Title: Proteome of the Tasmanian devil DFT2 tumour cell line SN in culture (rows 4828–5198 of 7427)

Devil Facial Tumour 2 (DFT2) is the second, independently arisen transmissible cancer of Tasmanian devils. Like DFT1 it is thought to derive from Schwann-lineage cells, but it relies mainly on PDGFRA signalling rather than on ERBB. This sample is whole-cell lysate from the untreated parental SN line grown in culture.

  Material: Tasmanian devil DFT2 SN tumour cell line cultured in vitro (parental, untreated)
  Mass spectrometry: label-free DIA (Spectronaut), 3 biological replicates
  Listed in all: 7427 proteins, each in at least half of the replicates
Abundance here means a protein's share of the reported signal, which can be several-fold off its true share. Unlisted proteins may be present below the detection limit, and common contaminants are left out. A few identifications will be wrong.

Runt-related transcription factor (RUNX2): 11 ppm; Tumor protein p53-inducible protein 11 (TP53I11): 11 ppm; XPC complex subunit, DNA damage recognition and repair factor (XPC): 11 ppm; Uncharacterized protein (INTS15): 11 ppm; Solute carrier family 11 member 1 (LOC116419208): 11 ppm; TNF receptor-associated factor (TRAF6): 11 ppm; Ubiquitin carboxyl-terminal hydrolase (MINDY1): 11 ppm; NIMA related kinase 1 (NEK1): 11 ppm; Cell division cycle 27 (CDC27): 11 ppm; NADH-ubiquinone oxidoreductase chain 5 (ND5): 11 ppm; SEC14 like lipid binding 1 (SEC14L1): 11 ppm; Mitochondrial ribosomal protein L27 (MRPL27): 11 ppm; Malonyl-CoA decarboxylase (MLYCD): 11 ppm; N-alpha-acetyltransferase 38, NatC auxiliary subunit (NAA38): 11 ppm; Protein-L-isoaspartate (D-aspartate) O-methyltransferase domain containing 1 (PCMTD1): 11 ppm; RBR-type E3 ubiquitin transferase (RNF14): 11 ppm; Protocadherin 7 (PCDH7): 11 ppm; Myosin light chain 1 (MYL1): 11 ppm; Alanine--tRNA ligase (AARS2): 11 ppm; Fat storage-inducing transmembrane protein 1 (FITM1): 11 ppm; E3 ubiquitin-protein ligase UHRF (UHRF1): 11 ppm; Adenylyltransferase and sulfurtransferase MOCS3 (MOCS3): 11 ppm; Zinc finger MYM-type containing 3 (ZMYM3): 11 ppm.
Cap binding complex dependent translation initiation factor (CTIF): 11 ppm; Nuclear receptor coactivator 7 (NCOA7): 11 ppm; Cullin associated and neddylation dissociated 2 (putative) (CAND2): 11 ppm; DNA helicase (WRN): 11 ppm; IRF tryptophan pentad repeat domain-containing protein (LOC100933650): 11 ppm; FAD/NAD(P)-binding domain-containing protein (SQOR): 11 ppm; PABIR family member 2 (PABIR2): 11 ppm; ENT domain-containing protein (A0A7N4NUI8): 11 ppm; Phosphatidylinositol-3-phosphate phosphatase (MTMR3): 11 ppm; Kelch-like protein 21 (KLHL21): 11 ppm; Pericentrin/AKAP-450 centrosomal targeting domain-containing protein (LOC100934717): 11 ppm; Mitoguardin 2 (MIGA2): 11 ppm; Coiled-coil domain containing 6 (CCDC6): 11 ppm; Methionine aminopeptidase 2 (METAP2): 11 ppm; Splicing factor SWAP (SFSWAP): 11 ppm; Phospholipid phosphatase 1 (PLPP1): 11 ppm; RB binding protein 9, serine hydrolase (RBBP9): 11 ppm; RAB33B, member RAS oncogene family (RAB33B): 11 ppm; Replication timing regulatory factor 1 (RIF1): 11 ppm; F-box and leucine rich repeat protein 17 (FBXL17): 11 ppm; Family with sequence similarity 172 member A (FAM172A): 11 ppm; Ribosomal protein S6 kinase (RPS6KA3): 11 ppm; Filamin A interacting protein 1 (FILIP1): 11 ppm.
PID domain-containing protein (LOC100922210): 11 ppm; Growth factor receptor bound protein 10 (GRB10): 11 ppm; Small ribosomal subunit protein uS12m (MRPS12): 11 ppm; Catechol O-methyltransferase (COMT): 11 ppm; WD repeat domain 47 (WDR47): 11 ppm; SEC14 like lipid binding 2 (SEC14L2): 11 ppm; Mitochondrial ribosomal protein S36 (MRPS36): 11 ppm; RING-type E3 ubiquitin transferase (MUL1): 11 ppm; Chorein N-terminal domain-containing protein (A0A7N4PGV6): 11 ppm; Axin interactor, dorsalization associated (AIDA): 11 ppm; Cellular inhibitor of PP2A (CIP2A): 11 ppm; DUF1977 domain-containing protein (A0A7N4PIJ3): 11 ppm; RAS p21 protein activator 2 (RASA2): 11 ppm; General transcription factor IIIC subunit 1 (GTF3C1): 11 ppm; Cytosolic Fe-S cluster assembly factor NUBP1 (NUBP1): 11 ppm; Mediator of RNA polymerase II transcription subunit 8 (MED8): 11 ppm; Uncharacterized protein (A0A7N4PBM8): 11 ppm; Prostaglandin-endoperoxide synthase 2 (PTGS2): 11 ppm; Surfeit 2 (SURF2): 11 ppm; COMM domain-containing protein 1 (COMMD1): 11 ppm; Ataxin-10 (ATXN10): 11 ppm; PH domain and leucine rich repeat protein phosphatase 2 (PHLPP2): 11 ppm; USP domain-containing protein (USP40): 11 ppm.
INSC spindle orientation adaptor protein (INSC): 11 ppm; Phosphomevalonate kinase (PMVK): 11 ppm; Solute carrier family 25 member 19 (SLC25A19): 11 ppm; Family with sequence similarity 177 member A1 (FAM177A1): 11 ppm; Fucose kinase (FCSK): 11 ppm; FERM, ARH/RhoGEF and pleckstrin domain protein 2 (FARP2): 11 ppm; Centromere protein F (CENPF): 11 ppm; histone acetyltransferase (KAT7): 11 ppm; Ras-related protein Rab (RAB38): 11 ppm; V-SNARE coiled-coil homology domain-containing protein (VAMP4): 11 ppm; Vacuole membrane protein 1 (VMP1): 11 ppm; mRNA export factor GLE1 (GLE1): 11 ppm; BCAS3 microtubule associated cell migration factor (BCAS3): 10 ppm; CD99 molecule like 2 (CD99L2): 10 ppm; NudE neurodevelopment protein 1 like 1 (NDEL1): 10 ppm; EGF-like domain-containing protein (NAGPA): 10 ppm; Tyrosine-protein kinase (JAK1): 10 ppm; Transmembrane protein 245 (TMEM245): 10 ppm; NAD(+) kinase (NADK2): 10 ppm; GDNF/GAS1 domain-containing protein (GFRA3): 10 ppm; SS18 subunit of BAF chromatin remodeling complex (SS18): 10 ppm; Transmembrane protein 259 (TMEM259): 10 ppm; Serine/threonine-protein kinase (PRKD1): 10 ppm.
DNA-directed RNA polymerase II subunit GRINL1A (POLR2M): 10 ppm; Galactose-1-phosphate uridylyltransferase (GALT): 10 ppm; KxDL motif-containing protein 1 (KXD1): 10 ppm; Collectin-12 (COLEC12): 10 ppm; Rho GTPase activating protein 42 (ARHGAP42): 10 ppm; Uncharacterized protein (CDK5RAP2): 10 ppm; PHD finger protein 10 (PHF10): 10 ppm; Pleckstrin homology and RUN domain containing M2 (PLEKHM2): 10 ppm; N-acetyltransferase domain-containing protein (LOC100933401): 10 ppm; Mitochondrial intermediate peptidase (MIPEP): 10 ppm; LSM7 homolog, U6 small nuclear RNA and mRNA degradation associated (LSM7): 10 ppm; Transmembrane protein 128 (TMEM128): 10 ppm; COX assembly mitochondrial protein (CMC2): 10 ppm; Phospholipase A2 group XV (PLA2G15): 10 ppm; RanBP-type and C3HC4-type zinc finger-containing protein 1 (RBCK1): 10 ppm; Solute carrier family 35 member B1 (SLC35B1): 10 ppm; Chromo domain-containing protein (CDYL): 10 ppm; Large ribosomal subunit protein mL64 (GADD45GIP1): 10 ppm; Arginine and serine rich coiled-coil 2 (RSRC2): 10 ppm; Pogo transposable element derived with ZNF domain (POGZ): 10 ppm; Zinc finger C2HC-type containing 1A (ZC2HC1A): 10 ppm; Kinetochore protein Spc24 (SPC24): 10 ppm; Large tumor suppressor kinase 1 (LATS1): 10 ppm.
AF4/FMR2 family member 4 (AFF4): 10 ppm; Ribosome-releasing factor 2, mitochondrial (GFM2): 10 ppm; non-specific serine/threonine protein kinase (PAK5): 10 ppm; Kinesin-like protein (KIF2C): 10 ppm; dual-specificity kinase (DYRK1A): 10 ppm; Leucine rich repeat containing 20 (LRRC20): 10 ppm; Receptor expression-enhancing protein (REEP3): 10 ppm; SOS Ras/Rac guanine nucleotide exchange factor 1 (SOS1): 10 ppm; PBX homeobox 2 (PBX2): 10 ppm; Chromosome transmission fidelity factor 18 (CHTF18): 10 ppm; Mitotic spindle organizing protein 2B (MZT2B): 10 ppm; Chromodomain helicase DNA binding protein 1 like (CHD1L): 10 ppm; Transcription factor 7 like 2 (TCF7L2): 10 ppm; Triokinase/FMN cyclase (TKFC): 10 ppm; Calcium binding and coiled-coil domain 1 (CALCOCO1): 10 ppm; Dehydrogenase/reductase 7B (DHRS7B): 10 ppm; DnaJ heat shock protein family (Hsp40) member C17 (DNAJC17): 10 ppm; Reticulophagy regulator family member 3 (RETREG3): 10 ppm; Solute carrier family 25 member 22 (SLC25A22): 10 ppm; Protein tyrosine phosphatase mitochondrial 1 (PTPMT1): 10 ppm; Chloride channel protein (CLCN7): 10 ppm; Anticodon-binding domain-containing protein (LOC100928248): 10 ppm; Dual specificity phosphatase 23 (DUSP23): 10 ppm.
Growth hormone inducible transmembrane protein (GHITM): 10 ppm; TBC1 domain family member 22B (TBC1D22B): 10 ppm; 1-phosphatidylinositol-3-phosphate 5-kinase (PIKFYVE): 10 ppm; pyridoxal 5'-phosphate synthase (PNPO): 10 ppm; TP53 induced glycolysis regulatory phosphatase (TIGAR): 10 ppm; Collagen type XI alpha 1 chain (COL11A1): 10 ppm; RING-type E3 ubiquitin transferase (MID1): 10 ppm; Transmembrane protein 135 (TMEM135): 10 ppm; RNA binding motif protein 33 (RBM33): 10 ppm; Serpin family E member 1 (SERPINE1): 10 ppm; G protein-coupled receptor 108 (GPR108): 10 ppm; Mitochondrial assembly of ribosomal large subunit 1 (MALSU1): 10 ppm; Par-3 family cell polarity regulator (PARD3): 10 ppm; Muskelin 1 (MKLN1): 10 ppm; HYDIN axonemal central pair apparatus protein (HYDIN): 10 ppm; Ubiquitin carboxyl-terminal hydrolase (USP46): 10 ppm; Mediator of RNA polymerase II transcription subunit 18 (MED18): 10 ppm; Anaphase-promoting complex subunit CDC26 (CDC26): 10 ppm; PBX/knotted 1 homeobox 2 (PKNOX2): 10 ppm; Tyrosine-protein kinase (ABL1): 10 ppm; LRRCT domain-containing protein (SLITRK6): 10 ppm; Gasdermin E (GSDME): 10 ppm; MOB kinase activator 3A (MOB3A): 10 ppm.
Brain-specific angiogenesis inhibitor 1-associated protein 2 (BAIAP2): 10 ppm; M-phase phosphoprotein 6 (MPHOSPH6): 10 ppm; RING-type E3 ubiquitin transferase (CBLL1): 10 ppm; Ras-related protein Rap-2 (RAP2C): 10 ppm; CW-type domain-containing protein (MORC2): 10 ppm; RING-type E3 ubiquitin transferase (LOC100921739): 10 ppm; ATPase family AAA domain containing 2 (ATAD2): 10 ppm; tRNA-dihydrouridine(47) synthase (DUS3L): 10 ppm; Kinesin family member 26B (KIF26B): 10 ppm; Uncharacterized protein (LOC100930252): 10 ppm; Nuclear receptor subfamily 2 group C member 2 (NR2C2): 10 ppm; HIG1 domain-containing protein (A0A7N4NVA0): 10 ppm; Periphilin 1 (PPHLN1): 10 ppm; RING-type E3 ubiquitin transferase (TRIM32): 10 ppm; Desumoylating isopeptidase 2 (DESI2): 10 ppm; Zinc finger HIT-type containing 2 (ZNHIT2): 10 ppm; Peroxisome assembly protein 12 (PEX12): 10 ppm; Semaphorin 4C (SEMA4C): 10 ppm; Proline and serine rich 1 (PROSER1): 10 ppm; Rabaptin, RAB GTPase binding effector protein 1 (RABEP1): 10 ppm; Cytochrome c oxidase assembly factor COX14 (A0A7N4PNM4): 10 ppm; non-specific serine/threonine protein kinase (AKT3): 10 ppm; DnaJ homolog subfamily C member 16 (DNAJC16): 10 ppm.
SEC14 and spectrin domain containing 1 (SESTD1): 10 ppm; PCF11 cleavage and polyadenylation factor subunit (PCF11): 10 ppm; Threonylcarbamoyl-AMP synthase (YRDC): 10 ppm; Transcription factor binding to IGHM enhancer 3 (TFE3): 10 ppm; Dmx like 2 (DMXL2): 10 ppm; Chimaerin (CHN1): 10 ppm; KRAB domain-containing protein (A0A7N4PSI0): 10 ppm; Uncharacterized protein (KANK3): 10 ppm; Synaptosomal-associated protein 47 (SNAP47): 10 ppm; WW domain binding protein 4 (WBP4): 10 ppm; Desmoplakin (DSP): 10 ppm; RING-type E3 ubiquitin transferase (ZNF598): 10 ppm; Syndecan (SDC2): 10 ppm; Thyroid hormone receptor interactor 6 (TRIP6): 9.9 ppm; Cold shock domain containing C2 (CSDC2): 9.9 ppm; PDZ domain containing 8 (PDZD8): 9.9 ppm; Ribonuclease P/MRP subunit p14 (RPP14): 9.9 ppm; Zinc finger MYND-type containing 11 (ZMYND11): 9.9 ppm; DH domain-containing protein (BCR): 9.9 ppm; non-specific serine/threonine protein kinase (CDC42BPA): 9.9 ppm; CHCH domain-containing protein (CHCHD1): 9.9 ppm; KIAA0319 like (KIAA0319L): 9.9 ppm; NF-kappa-B-activating protein C-terminal domain-containing protein (LOC100916475): 9.9 ppm.
Phosphatase domain containing paladin 1 (PALD1): 9.9 ppm; RB binding protein 6, ubiquitin ligase (RBBP6): 9.9 ppm; Ubiquitin protein ligase E3 component n-recognin 7 (UBR7): 9.9 ppm; Zinc finger TRAF-type containing 1 (ZFTRAF1): 9.9 ppm; IkappaB kinase (IKBKB): 9.9 ppm; Antithrombin-III (SERPINC1): 9.9 ppm; TIMP metallopeptidase inhibitor 2 (TIMP2): 9.9 ppm; Sin3A associated protein 30 (SAP30): 9.9 ppm; non-specific serine/threonine protein kinase (BRAF): 9.9 ppm; Homer scaffold protein 1 (HOMER1): 9.9 ppm; Copper transport protein (SLC31A1): 9.9 ppm; R3H domain containing 2 (R3HDM2): 9.9 ppm; ZFP91 zinc finger protein, atypical E3 ubiquitin ligase (ZFP91): 9.9 ppm; Ubiquitin specific peptidase 36 (USP36): 9.8 ppm; Transcription factor 20 (TCF20): 9.8 ppm; Plexin A1 (PLXNA1): 9.8 ppm; non-specific serine/threonine protein kinase (RIOK2): 9.8 ppm; Folliculin (FLCN): 9.8 ppm; Mitogen-activated protein kinase kinase 7 (MAP2K7): 9.8 ppm; fatty acid amide hydrolase (FAAH2): 9.8 ppm; Death effector domain containing (DEDD): 9.8 ppm; O-phosphoseryl-tRNA(Sec) selenium transferase (SEPSECS): 9.8 ppm; E3 ubiquitin-protein ligase PPP1R11 (PPP1R11): 9.8 ppm.
Dpy-19 like 2 (LOC100921232): 9.8 ppm; Exocyst complex component (EXOC6): 9.8 ppm; Porcupine O-acyltransferase (PORCN): 9.8 ppm; tRNA pseudouridine(55) synthase (PUS10): 9.8 ppm; MPN domain containing (MPND): 9.8 ppm; Myocyte enhancer factor 2C (MEF2C): 9.8 ppm; Dickkopf WNT signaling pathway inhibitor 3 (DKK3): 9.8 ppm; Peroxisomal membrane protein PEX13 (PEX13): 9.8 ppm; Bromodomain containing 8 (BRD8): 9.8 ppm; Nuclear receptor coactivator (NCOA2): 9.8 ppm; HemK methyltransferase family member 1 (HEMK1): 9.8 ppm; Transcription initiation factor IIF subunit alpha (G3VB80): 9.8 ppm; ATP-dependent RNA helicase (DDX31): 9.7 ppm; protein-tyrosine-phosphatase (DUSP12): 9.7 ppm; [histone H3]-trimethyl-L-lysine(4) demethylase (KDM5A): 9.7 ppm; Sp3 transcription factor (SP3): 9.7 ppm; Zinc finger CCHC-type containing 17 (ZCCHC17): 9.7 ppm; SMP-LTD domain-containing protein (TEX2): 9.7 ppm; Pleckstrin homology domain containing A1 (PLEKHA1): 9.7 ppm; Ankyrin repeat domain 40 (ANKRD40): 9.7 ppm; PHD finger protein 8 (PHF8): 9.7 ppm; Cadherin domain-containing protein (LOC100914087): 9.7 ppm; Polycystin 2, transient receptor potential cation channel (PKD2): 9.7 ppm.
Suppressor of IKBKE 1 (SIKE1): 9.7 ppm; Sp1 transcription factor (SP1): 9.7 ppm; BolA family member 3 (BOLA3): 9.7 ppm; Methylated-DNA-[protein]-cysteine S-methyltransferase DNA binding domain-containing protein (A0A7N4NS64): 9.7 ppm; Transforming growth factor beta receptor associated protein 1 (TGFBRAP1): 9.7 ppm; MYND-type domain-containing protein (PDCD2): 9.7 ppm; ADAM metallopeptidase domain 9 (ADAM9): 9.6 ppm; Death associated protein kinase 3 (DAPK3): 9.6 ppm; Delta-aminolevulinic acid dehydratase (ALAD): 9.6 ppm; SPG21 abhydrolase domain containing, maspardin (SPG21): 9.6 ppm; Phosphorylase b kinase regulatory subunit (PHKA2): 9.6 ppm; Capping protein inhibiting regulator of actin dynamics (CRACD): 9.6 ppm; RING-type E3 ubiquitin transferase (MKRN2): 9.6 ppm; Potassium channel tetramerization domain containing 21 (KCTD21): 9.6 ppm; Zinc finger protein 711 (ZNF711): 9.6 ppm; U3 small nucleolar RNA-associated protein 11 (UTP11): 9.6 ppm; Ig-like domain-containing protein (LOC100927947): 9.6 ppm; Ig-like domain-containing protein (A0A7N4PB08): 9.6 ppm; Cell division cycle associated 5 (CDCA5): 9.6 ppm; TATA-box binding protein associated factor 5 like (TAF5L): 9.6 ppm; Cytochrome c oxidase assembly factor 7 (COA7): 9.6 ppm; Neutral cholesterol ester hydrolase 1 (NCEH1): 9.6 ppm; Mitochondrial ribosome recycling factor (MRRF): 9.6 ppm.
Collagen type XX alpha 1 chain (LOC100916953): 9.6 ppm; Nuclear envelope integral membrane protein 2 (NEMP2): 9.6 ppm; Fas apoptotic inhibitory molecule (FAIM): 9.6 ppm; Golgi integral membrane protein 4 (LOC100935211): 9.5 ppm; Mannosidase endo-alpha (MANEA): 9.5 ppm; Polyamine modulated factor 1 (PMF1): 9.5 ppm; NOP9 nucleolar protein (NOP9): 9.5 ppm; Bromodomain containing 1 (BRD1): 9.5 ppm; Squalene monooxygenase (SQLE): 9.5 ppm; Retinoic acid receptor RXR (RXRA): 9.5 ppm; Pleckstrin homology domain containing A4 (A0A7N4NIU6): 9.5 ppm; Tumor protein p53 binding protein 2 (TP53BP2): 9.5 ppm; Cathepsin F (CTSF): 9.5 ppm; Zinc finger protein 277 (ZNF277): 9.5 ppm; Proteasome maturation protein (POMP): 9.5 ppm; phosphoinositide 5-phosphatase (OCRL): 9.5 ppm; Lipid desaturase domain-containing protein (LOC100934390): 9.5 ppm; rRNA biogenesis protein RRP36 (RRP36): 9.5 ppm; J domain-containing protein (DNAJB2): 9.5 ppm; valine--tRNA ligase (VARS2): 9.4 ppm; Solute carrier family 37 member 4 (SLC37A4): 9.4 ppm; U3 small nucleolar RNA-associated protein 25 homolog (UTP25): 9.4 ppm; Transmembrane protein 67 (TMEM67): 9.4 ppm.
Hedgehog acyltransferase (HHAT): 9.4 ppm; UBX domain-containing protein (UBXN8): 9.4 ppm; ABC-type glutathione-S-conjugate transporter (ABCC1): 9.4 ppm; C2H2 AKAP95-type domain-containing protein (LOC100927166): 9.4 ppm; Nucleoporin NSP1-like C-terminal domain-containing protein (LOC100920717): 9.4 ppm; 3-oxoacyl-[acyl-carrier-protein] synthase, mitochondrial (OXSM): 9.4 ppm; A kinase-anchoring proteins AKAP-5 and AKAP-12 calmodulin (CaM)-binding domain-containing protein (AKAP12): 9.4 ppm; Cytoplasmic polyadenylation element binding protein 2 (CPEB2): 9.4 ppm; TBC1 domain family member 1 (TBC1D1): 9.4 ppm; Family with sequence similarity 117 member B (FAM117B): 9.4 ppm; DnaJ heat shock protein family (Hsp40) member B4 (DNAJB4): 9.4 ppm; Ig-like domain-containing protein (KIRREL1): 9.4 ppm; BRCA1 associated protein (BRAP): 9.4 ppm; HECT-type E3 ubiquitin transferase (HERC2): 9.4 ppm; Sortilin 1 (SORT1): 9.4 ppm; Abhydrolase domain containing 4, N-acyl phospholipase B (ABHD4): 9.4 ppm; PHD finger protein 23 (PHF23): 9.4 ppm; WW domain-containing protein (CEP164): 9.4 ppm; Solute carrier family 17 member 5 (SLC17A5): 9.4 ppm; Uncharacterized protein (LOC100913369): 9.4 ppm; Centrosomal protein 43 (CEP43): 9.4 ppm; Integrator complex subunit 12 (INTS12): 9.4 ppm; Hook microtubule tethering protein 1 (HOOK1): 9.4 ppm.
Receptor-binding cancer antigen expressed on SiSo cells (EBAG9): 9.4 ppm; RAB6B, member RAS oncogene family (RAB6B): 9.4 ppm; NFKB inhibitor epsilon (NFKBIE): 9.4 ppm; Kinetochore protein NDC80 (NDC80): 9.4 ppm; Ankyrin repeat domain 44 (ANKRD44): 9.3 ppm; sulfiredoxin (SRXN1): 9.3 ppm; RNA binding motif protein 24 (RBM24): 9.3 ppm; Histone deacetylase 8 (HDAC8): 9.3 ppm; Doublecortin like kinase 2 (DCLK2): 9.3 ppm; TRAF3 interacting protein 1 (TRAF3IP1): 9.3 ppm; FLVCR heme transporter 1 (FLVCR1): 9.3 ppm; FERM domain-containing protein (FRMD6): 9.3 ppm; Autophagy related 2A (ATG2A): 9.3 ppm; Caveolae associated protein 3 (CAVIN3): 9.3 ppm; ArfGAP with SH3 domain, ankyrin repeat and PH domain 1 (ASAP1): 9.3 ppm; Target of rapamycin complex subunit LST8 (MLST8): 9.3 ppm; ADP ribosylation factor related protein 1 (ARFRP1): 9.3 ppm; Prostaglandin F2 receptor inhibitor (PTGFRN): 9.3 ppm; Rho GTPase activating protein 23 (ARHGAP23): 9.3 ppm; Calmodulin regulated spectrin associated protein family member 2 (CAMSAP2): 9.3 ppm; Metallo-beta-lactamase domain-containing protein 1 (MBLAC1): 9.3 ppm; Sodium channel protein (LOC100933143): 9.3 ppm; Transmembrane protein 41A (TMEM41A): 9.3 ppm.
ubiquitinyl hydrolase 1 (OTUD4): 9.3 ppm; Superoxide dismutase copper chaperone (CCS): 9.3 ppm; protein-serine/threonine phosphatase (SSH1): 9.2 ppm; MyoD family inhibitor domain containing (MDFIC): 9.2 ppm; RNA polymerase III subunit E (POLR3E): 9.2 ppm; Chromosome 17 open reading frame 75 (C17orf75): 9.2 ppm; Kinesin-like protein (KIF3B): 9.2 ppm; HECT domain and ankyrin repeat containing E3 ubiquitin protein ligase 1 (HACE1): 9.2 ppm; F-box and WD repeat domain containing 11 (FBXW11): 9.2 ppm; FHA domain-containing protein (SNIP1): 9.2 ppm; Chromosome 12 open reading frame 4 (C12orf4): 9.2 ppm; Pleckstrin homology domain-containing family A member 8 (PLEKHA8): 9.2 ppm; B-cell receptor-associated protein (BCAP29): 9.2 ppm; Family with sequence similarity 122B (LOC100928328): 9.2 ppm; Coiled-coil domain containing 9B (CCDC9B): 9.2 ppm; Mitochondrial inner membrane protein MPV17 (MPV17): 9.2 ppm; Mucolipin TRP cation channel 1 (MCOLN1): 9.2 ppm; Ectonucleotide pyrophosphatase/phosphodiesterase 4 (ENPP4): 9.2 ppm; histone acetyltransferase (KAT6B): 9.2 ppm; polynucleotide adenylyltransferase (TUT1): 9.2 ppm; PCI domain-containing protein (MCM3AP): 9.2 ppm; DNA replication complex GINS protein PSF1 (GINS1): 9.2 ppm; Coiled-coil domain containing 106 (CCDC106): 9.1 ppm.
Solute carrier family 18 member B1 (SLC18B1): 9.1 ppm; RGP1 homolog, RAB6A GEF complex partner 1 (RGP1): 9.1 ppm; Phosphate transporter (SLC20A2): 9.1 ppm.